Arabidopsis seedling proteasomes purified through tagged regulatory subunit RPT4a without ATP, against an untagged control

RPT4 is one of the six AAA-ATPases that form the base of the proteasome regulatory particle (RP), and Arabidopsis has two paralogs, RPT4a and RPT4b. Here proteasomes were affinity-purified from whole seedlings through tagged RPT4a and compared with the same procedure on untagged Col-0 seedlings. ATP, which holds the RP on the core protease (CP), was left out of the purification.

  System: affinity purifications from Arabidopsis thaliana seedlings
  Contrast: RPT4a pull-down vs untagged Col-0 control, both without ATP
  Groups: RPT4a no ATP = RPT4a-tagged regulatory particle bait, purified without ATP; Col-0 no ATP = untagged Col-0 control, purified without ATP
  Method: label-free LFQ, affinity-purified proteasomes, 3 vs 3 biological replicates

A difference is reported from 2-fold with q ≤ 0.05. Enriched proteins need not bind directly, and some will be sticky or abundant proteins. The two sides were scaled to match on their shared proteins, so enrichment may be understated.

Of 654 proteins tested, 58 were enriched.

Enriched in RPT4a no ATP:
26S proteasome non-ATPase regulatory subunit 1 homolog B (RPN2B): 210-fold, 3/3 agree; 26S proteasome non-ATPase regulatory subunit 13 homolog A (RPN9A): 200-fold, 3/3 agree; ARM repeat superfamily protein (At2g26780): 150-fold, 3/3 agree; 26S proteasome non-ATPase regulatory subunit 7 homolog A (RPN8A): 150-fold, 3/3 agree; 26S proteasome regulatory subunit 10B homolog A (RPT4A): 140-fold, 3/3 agree; 26S proteasome non-ATPase regulatory subunit 3 homolog B (RPN3B): 140-fold, 3/3 agree; 26S proteasome regulatory subunit 7 homolog A (RPT1A): 130-fold, 3/3 agree; 26S proteasome non-ATPase regulatory subunit 1 homolog A (RPN2A): 130-fold, 3/3 agree; 26S proteasome regulatory subunit 6B homolog (RPT3): 110-fold, 3/3 agree; 26S proteasome non-ATPase regulatory subunit 6 homolog (RPN7): 110-fold, 3/3 agree; 26S proteasome non-ATPase regulatory subunit 2 homolog A (RPN1A): 110-fold, 3/3 agree; 26S proteasome non-ATPase regulatory subunit 12 homolog A (RPN5A): 110-fold, 3/3 agree; 26S proteasome non-ATPase regulatory subunit 11 homolog (RPN6): 110-fold, 3/3 agree; 26S proteasome regulatory subunit 8 homolog A (RPT6A): 100-fold, 3/3 agree; 26S proteasome non-ATPase regulatory subunit 8 homolog A (RPN12A): 100-fold, 3/3 agree; 26S proteasome non-ATPase regulatory subunit 14 homolog (RPN11): 100-fold, 3/3 agree; 26S proteasome non-ATPase regulatory subunit 4 homolog (RPN10): 98-fold, 3/3 agree; Proteasome subunit beta type-2-A (PBD1): 94-fold, 3/3 agree; 26S proteasome non-ATPase regulatory subunit 3 homolog A (RPN3A): 91-fold, 3/3 agree; 26S proteasome non-ATPase regulatory subunit 13 homolog B (RPN9B): 89-fold, 3/3 agree; 26S proteasome regulatory subunit 6A homolog B (RPT5B): 85-fold, 3/3 agree; ARM repeat superfamily protein (AT3G15180): 78-fold, 3/3 agree; 26S proteasome regulatory subunit 6A homolog A (RPT5A): 76-fold, 3/3 agree; Ankyrin repeat family protein (At2g03430): 59-fold, 3/3 agree; Proteasome subunit beta type-2-B (PBD2): 56-fold, 3/3 agree; Proteasome subunit alpha type-6-B (PAA2): 51-fold, 3/3 agree; Proteasome subunit beta type-5-A (PBE1): 40-fold, 3/3 agree; Proteasome subunit alpha type-6-A (PAA1): 37-fold, 3/3 agree.
Proteasome subunit beta type-1 (PBF1): 35-fold, 3/3 agree; Proteasome subunit beta type-6 (PBA1): 32-fold, 3/3 agree; Proteasome subunit alpha type-3 (PAG1): 32-fold, 3/3 agree; Proteasome subunit beta type-4 (PBG1): 30-fold, 3/3 agree; Proteasome subunit alpha type-4-A (PAC1): 22-fold, 3/3 agree; 26S proteasome non-ATPase regulatory subunit 2 homolog B (RPN1B): 20-fold, 3/3 agree; Proteasome subunit alpha type-2-A (PAB1): 16-fold, 3/3 agree; Proteasome subunit beta type-3-A (PBC1): 15-fold, 3/3 agree; Proteasome subunit alpha type-1-B (PAF2): 14-fold, 3/3 agree; Proteasome subunit beta type-7-A (PBB1): 10-fold, 3/3 agree; Proteasome subunit alpha type-1-A (PAF1): 6.6-fold, 3/3 agree; Proteasome subunit alpha type-5-A (PAE1): 5.5-fold, 3/3 agree; 26S proteasome regulatory subunit S10B homolog B (RPT4B): 4-fold, 3/3 agree; 26S proteasome regulatory subunit 4 homolog B (RPT2B): 4-fold, 3/3 agree; Pyrophosphate-energized vacuolar membrane proton pump 1 (AVP1): 3-fold, 3/3 agree; Photosystem II D2 protein (psbD): 2.9-fold, 3/3 agree; Aspartic proteinase A1 (APA1): 2.8-fold, 3/3 agree; ADP,ATP carrier protein 1, mitochondrial (AAC1): 2.8-fold, 3/3 agree; Photosystem II CP43 reaction center protein (psbC): 2.5-fold, 3/3 agree; ADP,ATP carrier protein 2, mitochondrial (AAC2): 2.4-fold, 3/3 agree; Protochlorophyllide reductase B, chloroplastic (PORB): 2.3-fold, 3/3 agree; Protochlorophyllide reductase C, chloroplastic (PORC): 2.3-fold, 3/3 agree; Probable cysteine protease RD21B (RD21B): 2.3-fold, 3/3 agree.

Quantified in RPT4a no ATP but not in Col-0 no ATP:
26S proteasome non-ATPase regulatory subunit 7 homolog B (RPN8B): 3/3 replicates; 26S proteasome non-ATPase regulatory subunit 12 homolog B (RPN5B): 3/3 replicates; Proteasome subunit beta type-5-B (PBE2): 3/3 replicates; Proteasome subunit alpha type-7-B (PAD2): 3/3 replicates; 26S proteasome regulatory subunit, putative (At5g57950): 3/3 replicates; Probable proteasome inhibitor (At3g53970): 3/3 replicates; Proteasome activator subunit 4 (PA200): 3/3 replicates.

Regulatory particle subunits, both non-ATPase (RPN) and base ATPase (RPT) proteins, dominate the top of the list, and core protease subunits are enriched more weakly, as expected when the two sub-complexes partly separate without ATP. Two ARM-repeat proteins and the ankyrin-repeat protein At2g03430 are co-enriched with the RP subunits. Their domain types match those of known proteasome-associated and RP assembly factors.